## ROHU_015590 (Gluconolactonase), Labeo rohita

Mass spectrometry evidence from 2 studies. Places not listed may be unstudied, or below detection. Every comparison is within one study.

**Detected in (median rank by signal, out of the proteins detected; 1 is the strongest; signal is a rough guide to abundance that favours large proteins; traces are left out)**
• kidney: rank 220 of 820 (1 study)
• kidney (Labeo rohita with Edwardsiella tarda): rank 370 of 660 (1 study)
• intestine: rank 1400 of 2000 (1 study)